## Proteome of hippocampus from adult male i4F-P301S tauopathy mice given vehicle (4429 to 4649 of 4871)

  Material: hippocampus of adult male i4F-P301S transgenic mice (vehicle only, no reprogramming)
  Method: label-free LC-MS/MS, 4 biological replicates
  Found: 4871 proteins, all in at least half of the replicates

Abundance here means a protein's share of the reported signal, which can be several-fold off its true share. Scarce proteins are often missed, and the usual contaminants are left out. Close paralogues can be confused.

4429. Cd151, CD151 antigen | 2.5 ppm
4430. Gbf1, Golgi-specific brefeldin A-resistance guanine nucleotide exchange factor 1 | 2.5 ppm
4431. Ptgs1, Prostaglandin G/H synthase 1 | 2.5 ppm
4432. Tnrc6b, Trinucleotide repeat-containing gene 6B protein | 2.5 ppm
4433. Gatb, Glutamyl-tRNA(Gln) amidotransferase subunit B, mitochondrial | 2.5 ppm
4434. Glrx2, Glutaredoxin-2, mitochondrial | 2.5 ppm, detected in 3 of 4
4435. Bcl11a, BCL11 transcription factor A | 2.5 ppm
4436. Grik3, Glutamate receptor ionotropic, kainate 3 | 2.5 ppm, detected in 3 of 4
4437. Zc3h18, Zinc finger CCCH domain-containing protein 18 | 2.5 ppm
4438. Rsrc2, Arginine/serine-rich coiled-coil protein 2 | 2.5 ppm
4439. Tmem222, Transmembrane protein 222 | 2.5 ppm
4440. Bnip3, BCL2/adenovirus E1B 19 kDa protein-interacting protein 3 | 2.5 ppm
4441. Pcdh19, Protocadherin-19 | 2.5 ppm
4442. Elac2, Zinc phosphodiesterase ELAC protein 2 | 2.5 ppm
4443. Sh3rf1, E3 ubiquitin-protein ligase SH3RF1 | 2.5 ppm
4444. Atg13, Autophagy-related protein 13 | 2.4 ppm
4445. Trmt6, tRNA (adenine(58)-N(1))-methyltransferase non-catalytic subunit TRM6 | 2.4 ppm
4446. Ubp1, Upstream-binding protein 1 | 2.4 ppm
4447. Nudt17, m7GpppN-mRNA hydrolase NUDT17 | 2.4 ppm
4448. Aars2, Alanine--tRNA ligase, mitochondrial | 2.4 ppm
4449. Supt4h1a, Transcription elongation factor SPT4-A | 2.4 ppm
4450. Tmem120a, Transmembrane protein 120A | 2.4 ppm
4451. Snx33, Sorting nexin-33 | 2.4 ppm, detected in 3 of 4
4452. Susd2, Sushi domain-containing protein 2 | 2.4 ppm
4453. Tnc, Tenascin | 2.4 ppm
4454. Orai2, Protein orai-2 | 2.4 ppm
4455. Pih1d1, PIH1 domain-containing protein 1 | 2.4 ppm, detected in 3 of 4
4456. Ifi204, Interferon-activable protein 204 | 2.4 ppm, detected in 2 of 4
4457. Alpl, Alkaline phosphatase, tissue-nonspecific isozyme | 2.4 ppm
4458. Pip4p2, Type 2 phosphatidylinositol 4,5-bisphosphate 4-phosphatase | 2.4 ppm
4459. Stau2, Double-stranded RNA-binding protein Staufen homolog 2 | 2.4 ppm
4460. Adcy8, Adenylate cyclase type 8 | 2.4 ppm, detected in 3 of 4
4461. Nubp2, Cytosolic Fe-S cluster assembly factor NUBP2 | 2.4 ppm
4462. Use1, Vesicle transport protein USE1 | 2.4 ppm
4463. Xrn1, 5'-3' exoribonuclease 1 | 2.4 ppm
4464. Dvl1, Segment polarity protein dishevelled homolog DVL-1 | 2.3 ppm
4465. Scarb1, Scavenger receptor class B member 1 | 2.3 ppm
4466. Man2a2, Alpha-mannosidase 2x | 2.3 ppm
4467. Rac2, Ras-related C3 botulinum toxin substrate 2 | 2.3 ppm
4468. Stx5, Syntaxin-5 | 2.3 ppm
4469. Pcif1, mRNA (2'-O-methyladenosine-N(6)-)-methyltransferase | 2.3 ppm
4470. Megf10, Multiple epidermal growth factor-like domains protein 10 | 2.3 ppm
4471. Scoc, Short coiled-coil protein | 2.3 ppm
4472. Lrrc4c, Leucine-rich repeat-containing protein 4C | 2.3 ppm
4473. Lrrn1, Leucine-rich repeat neuronal protein 1 | 2.3 ppm
4474. Fcgr1, High affinity immunoglobulin gamma Fc receptor I | 2.3 ppm
4475. Smad3, Mothers against decapentaplegic homolog 3 | 2.3 ppm
4476. Parvb, Beta-parvin | 2.3 ppm
4477. Arg2, Arginase-2, mitochondrial | 2.3 ppm, detected in 3 of 4
4478. Cars2, Probable cysteine--tRNA ligase, mitochondrial | 2.3 ppm
4479. Nxf1, Nuclear RNA export factor 1 | 2.3 ppm
4480. Kank2, KN motif and ankyrin repeat domain-containing protein 2 | 2.3 ppm
4481. Hsd11b1, 11-beta-hydroxysteroid dehydrogenase 1 | 2.3 ppm
4482. Nasp, Nuclear autoantigenic sperm protein | 2.2 ppm
4483. Atpaf2, ATP synthase mitochondrial F1 complex assembly factor 2 | 2.2 ppm
4484. Fibcd1, Fibrinogen C domain-containing protein 1 | 2.2 ppm, detected in 2 of 4
4485. Mrps15, Small ribosomal subunit protein uS15m | 2.2 ppm
4486. Med11, Mediator of RNA polymerase II transcription subunit 11 | 2.2 ppm
4487. Cic, Protein capicua homolog | 2.2 ppm
4488. Tmpo, Lamina-associated polypeptide 2, isoforms alpha/zeta | 2.2 ppm, detected in 3 of 4
4489. Epg5, Ectopic P granules protein 5 homolog | 2.2 ppm
4490. Ttc3, E3 ubiquitin-protein ligase TTC3 | 2.2 ppm
4491. Slc39a7, Zinc transporter SLC39A7 | 2.2 ppm
4492. Lgi4, Leucine-rich repeat LGI family member 4 | 2.2 ppm
4493. Pllp, Plasmolipin | 2.2 ppm
4494. Spata2, Spermatogenesis-associated protein 2 | 2.2 ppm
4495. Stat5b, Signal transducer and activator of transcription 5B | 2.2 ppm
4496. Unc5c, Netrin receptor UNC5C | 2.2 ppm
4497. Ankmy2, Ankyrin repeat and MYND domain-containing protein 2 | 2.2 ppm
4498. Alg11, GDP-Man:Man(3)GlcNAc(2)-PP-Dol alpha-1,2-mannosyltransferase | 2.2 ppm
4499. Unc80, Protein unc-80 homolog | 2.2 ppm
4500. Map3k10, Mitogen-activated protein kinase kinase kinase 10 | 2.2 ppm
4501. Clcc1, Chloride channel CLIC-like protein 1 | 2.2 ppm
4502. Ncor2, Nuclear receptor corepressor 2 | 2.2 ppm
4503. Q9CRC3, UPF0235 protein C15orf40 homolog | 2.2 ppm
4504. Vhl, von Hippel-Lindau disease tumor suppressor | 2.2 ppm
4505. Guk1, Guanylate kinase | 2.2 ppm
4506. Tap1, Antigen peptide transporter 1 | 2.2 ppm, detected in 2 of 4
4507. Upp1, Uridine phosphorylase 1 | 2.1 ppm
4508. Ppp4r1, Serine/threonine-protein phosphatase 4 regulatory subunit 1 | 2.1 ppm
4509. Lzts1, Leucine zipper putative tumor suppressor 1 | 2.1 ppm
4510. Ppcs, Phosphopantothenate--cysteine ligase | 2.1 ppm
4511. Ttbk1, Tau-tubulin kinase 1 | 2.1 ppm
4512. Lrfn5, Leucine-rich repeat and fibronectin type-III domain-containing protein 5 | 2.1 ppm
4513. Slc25a44, Solute carrier family 25 member 44 | 2.1 ppm
4514. Grb14, Growth factor receptor-bound protein 14 | 2.1 ppm
4515. Nt5c3a, Cytosolic 5'-nucleotidase 3A | 2.1 ppm
4516. Bud31, Protein BUD31 homolog | 2.1 ppm
4517. Tdrd3, Tudor domain-containing protein 3 | 2.1 ppm
4518. Dcx, Neuronal migration protein doublecortin | 2.1 ppm
4519. Entpd3, Ectonucleoside triphosphate diphosphohydrolase 3 | 2.1 ppm
4520. Shpk, Sedoheptulokinase | 2.1 ppm
4521. Ago1, Protein argonaute-1 | 2.1 ppm
4522. Gprasp2, G-protein coupled receptor-associated sorting protein 2 | 2 ppm
4523. Bok, Bcl-2-related ovarian killer protein | 2 ppm
4524. Cryba4, Beta-crystallin A4 | 2 ppm
4525. Fhip1b, FHF complex subunit HOOK-interacting protein 1B | 2 ppm
4526. Stk38, Serine/threonine-protein kinase 38 | 2 ppm
4527. Sbspon, Somatomedin-B and thrombospondin type-1 domain-containing protein | 2 ppm, detected in 3 of 4
4528. Klc3, Kinesin light chain 3 | 2 ppm, detected in 2 of 4
4529. Camk2n2, Calcium/calmodulin-dependent protein kinase II inhibitor 2 | 2 ppm
4530. Shmt1, Serine hydroxymethyltransferase, cytosolic | 2 ppm
4531. Plod1, Procollagen-lysine,2-oxoglutarate 5-dioxygenase 1 | 2 ppm, detected in 2 of 4
4532. Wdtc1, WD and tetratricopeptide repeats protein 1 | 2 ppm
4533. Astn2, Astrotactin-2 | 2 ppm
4534. Ifit2, Interferon-induced protein with tetratricopeptide repeats 2 | 2 ppm, detected in 2 of 4
4535. Ppp1r18, Phostensin | 2 ppm, detected in 3 of 4
4536. Zmym3, Zinc finger MYM-type protein 3 | 2 ppm
4537. Lmtk2, Serine/threonine-protein kinase LMTK2 | 2 ppm
4538. Wwp2, NEDD4-like E3 ubiquitin-protein ligase WWP2 | 2 ppm
4539. Srxn1, Sulfiredoxin-1 | 2 ppm
4540. Tor1b, Torsin-1B | 1.9 ppm, detected in 3 of 4
4541. Prorsd1, Prolyl-tRNA synthetase associated domain-containing protein 1 | 1.9 ppm
4542. Pja1, E3 ubiquitin-protein ligase Praja-1 | 1.9 ppm
4543. Ddrgk1, DDRGK domain-containing protein 1 | 1.9 ppm
4544. Spart, Spartin | 1.9 ppm
4545. Zyg11b, Protein zyg-11 homolog B | 1.9 ppm
4546. Cnot11, CCR4-NOT transcription complex subunit 11 | 1.9 ppm
4547. Nfkb2, Nuclear factor NF-kappa-B p100 subunit | 1.9 ppm, detected in 3 of 4
4548. Abcb9, ABC-type oligopeptide transporter ABCB9 | 1.9 ppm
4549. Ercc1, DNA excision repair protein ERCC-1 | 1.9 ppm
4550. Ppp1r8, Nuclear inhibitor of protein phosphatase 1 | 1.9 ppm
4551. Brap, BRCA1-associated protein | 1.9 ppm
4552. Smcr8, Guanine nucleotide exchange protein SMCR8 | 1.9 ppm
4553. Pcyt1a, Choline-phosphate cytidylyltransferase A | 1.9 ppm
4554. Znf638, Zinc finger protein 638 | 1.9 ppm
4555. Amigo1, Amphoterin-induced protein 1 | 1.9 ppm
4556. Lemd3, Inner nuclear membrane protein Man1 | 1.9 ppm
4557. Plat, Tissue-type plasminogen activator | 1.9 ppm
4558. Adipoq, Adiponectin | 1.9 ppm, detected in 3 of 4
4559. Nudt8, Mitochondrial coenzyme A diphosphatase NUDT8 | 1.8 ppm
4560. Cxadr, Coxsackievirus and adenovirus receptor homolog | 1.8 ppm
4561. Abhd17c, Alpha/beta hydrolase domain-containing protein 17C | 1.8 ppm
4562. Akap8, A-kinase anchor protein 8 | 1.8 ppm
4563. Ubap1, Ubiquitin-associated protein 1 | 1.8 ppm
4564. Hmbs, Porphobilinogen deaminase | 1.8 ppm
4565. Ilkap, Integrin-linked kinase-associated serine/threonine phosphatase 2C | 1.8 ppm
4566. Daam2, Disheveled-associated activator of morphogenesis 2 | 1.8 ppm, detected in 3 of 4
4567. Chchd1, Small ribosomal subunit protein mS37 | 1.8 ppm
4568. Cacnb2, Voltage-dependent L-type calcium channel subunit beta-2 | 1.8 ppm
4569. Ccp110, Centriolar coiled-coil protein of 110 kDa | 1.8 ppm
4570. Gm12250, Interferon-gamma-inducible GTPase 10 | 1.8 ppm, detected in 2 of 4
4571. Smyd3, Histone-lysine N-methyltransferase SMYD3 | 1.8 ppm
4572. Med22, Mediator of RNA polymerase II transcription subunit 22 | 1.8 ppm
4573. Cda, Cytidine deaminase | 1.8 ppm
4574. Hm13, Signal peptide peptidase | 1.8 ppm
4575. Asphd1, Aspartate beta-hydroxylase domain-containing protein 1 | 1.8 ppm
4576. Map9, Microtubule-associated protein 9 | 1.8 ppm
4577. Myo1b, Unconventional myosin-Ib | 1.8 ppm
4578. Cbr2, Carbonyl reductase [NADPH] 2 | 1.8 ppm
4579. Smdt1, Essential MCU regulator, mitochondrial | 1.8 ppm
4580. Cntnap5c, Contactin-associated protein like 5-3 | 1.8 ppm
4581. Igsf9b, Protein turtle homolog B | 1.8 ppm
4582. Safb2, Scaffold attachment factor B2 | 1.8 ppm
4583. Cnn2, Calponin-2 | 1.8 ppm
4584. Atp11c, Phospholipid-transporting ATPase 11C | 1.7 ppm
4585. Optn, Optineurin | 1.7 ppm
4586. Mrps11, Small ribosomal subunit protein uS11m | 1.7 ppm
4587. Cd180, CD180 antigen | 1.7 ppm, detected in 2 of 4
4588. Sike1, Suppressor of IKBKE 1 | 1.7 ppm
4589. Pold2, DNA polymerase delta subunit 2 | 1.7 ppm
4590. Fut8, Alpha-(1,6)-fucosyltransferase | 1.7 ppm
4591. Ears2, Nondiscriminating glutamyl-tRNA synthetase EARS2, mitochondrial | 1.7 ppm
4592. Pspc1, Paraspeckle component 1 | 1.7 ppm
4593. Lztr1, Leucine-zipper-like transcriptional regulator 1 | 1.7 ppm
4594. Smpd2, Sphingomyelin phosphodiesterase 2 | 1.7 ppm
4595. Specc1l, Cytospin-A | 1.7 ppm
4596. Dnah1, Dynein axonemal heavy chain 1 | 1.7 ppm
4597. Insr, Insulin receptor | 1.7 ppm
4598. Hikeshi, Protein Hikeshi | 1.7 ppm
4599. Phax, Phosphorylated adapter RNA export protein | 1.7 ppm
4600. Shd, SH2 domain-containing adapter protein D | 1.7 ppm
4601. Megf9, Multiple epidermal growth factor-like domains protein 9 | 1.7 ppm
4602. Gpr155, Lysosomal cholesterol signaling protein | 1.7 ppm, detected in 3 of 4
4603. Gatad2a, Transcriptional repressor p66 alpha | 1.7 ppm
4604. Slc25a15, Mitochondrial ornithine transporter 1 | 1.7 ppm
4605. Gpx3, Glutathione peroxidase 3 | 1.7 ppm
4606. Mlip, Muscular LMNA-interacting protein | 1.7 ppm
4607. Syt13, Synaptotagmin-13 | 1.6 ppm
4608. Samhd1, Deoxynucleoside triphosphate triphosphohydrolase SAMHD1 | 1.6 ppm
4609. Cd14, Monocyte differentiation antigen CD14 | 1.6 ppm, detected in 2 of 4
4610. Scly, Selenocysteine lyase | 1.6 ppm
4611. Rcsd1, CapZ-interacting protein | 1.6 ppm
4612. Ppp4r3a, Serine/threonine-protein phosphatase 4 regulatory subunit 3A | 1.6 ppm
4613. Pnkp, Bifunctional polynucleotide phosphatase/kinase | 1.6 ppm
4614. Fam110b, Protein FAM110B | 1.6 ppm
4615. Fam120b, Constitutive coactivator of peroxisome proliferator-activated receptor gamma | 1.6 ppm, detected in 3 of 4
4616. Csf1r, Macrophage colony-stimulating factor 1 receptor | 1.6 ppm
4617. Macf1, Microtubule-actin cross-linking factor 1, isoforms 1/2/3/4 | 1.6 ppm
4618. Uevld, Ubiquitin-conjugating enzyme E2 variant 3 | 1.6 ppm
4619. Custos, Protein CUSTOS | 1.6 ppm
4620. IntS13, Integrator complex subunit 13 | 1.5 ppm
4621. Nbr1, Next to BRCA1 gene 1 protein | 1.5 ppm
4622. Smarca4, SWI/SNF-related matrix-associated actin-dependent regulator of chromatin subfamily A member 4 | 1.5 ppm
4623. Adarb1, Double-stranded RNA-specific editase 1 | 1.5 ppm, detected in 3 of 4
4624. Wwc1, Protein KIBRA | 1.5 ppm
4625. Colgalt1, Procollagen galactosyltransferase 1 | 1.5 ppm
4626. Plod3, Multifunctional procollagen lysine hydroxylase and glycosyltransferase LH3 | 1.5 ppm, detected in 3 of 4
4627. Tpgs1, Tubulin polyglutamylase complex subunit 1 | 1.5 ppm
4628. Znf512, Zinc finger protein 512 | 1.5 ppm
4629. Hsd17b7, 3-keto-steroid reductase/17-beta-hydroxysteroid dehydrogenase 7 | 1.5 ppm
4630. Clcn7, H(+)/Cl(-) exchange transporter 7 | 1.5 ppm
4631. Isg15, Ubiquitin-like protein ISG15 | 1.5 ppm, detected in 2 of 4
4632. Bst2, Bone marrow stromal antigen 2 | 1.5 ppm, detected in 3 of 4
4633. Nars2, Asparaginyl-tRNA synthetase | 1.5 ppm
4634. Col1a2, Collagen alpha-2(I) chain | 1.5 ppm, detected in 2 of 4
4635. Trmt5, tRNA (guanine(37)-N(1))-methyltransferase | 1.5 ppm
4636. Dph1, 2-(3-amino-3-carboxypropyl)histidine synthase subunit 1 | 1.5 ppm
4637. Tor1a, Torsin-1A | 1.5 ppm
4638. Bmp2k, BMP-2-inducible protein kinase | 1.4 ppm, detected in 3 of 4
4639. Msh2, DNA mismatch repair protein Msh2 | 1.4 ppm
4640. Dock5, Dedicator of cytokinesis protein 5 | 1.4 ppm
4641. Pitrm1, Presequence protease, mitochondrial | 1.4 ppm
4642. Atg4c, Cysteine protease ATG4C | 1.4 ppm
4643. Xpnpep3, Xaa-Pro aminopeptidase 3 | 1.4 ppm
4644. Rnf157, E3 ubiquitin ligase Rnf157 | 1.4 ppm
4645. Lima1, LIM domain and actin-binding protein 1 | 1.4 ppm
4646. Cuedc1, CUE domain-containing protein 1 | 1.4 ppm
4647. Ncbp3, Nuclear cap-binding protein subunit 3 | 1.4 ppm
4648. Rab22a, Ras-related protein Rab-22A | 1.4 ppm
4649. Sh3pxd2b, SH3 and PX domain-containing protein 2B | 1.4 ppm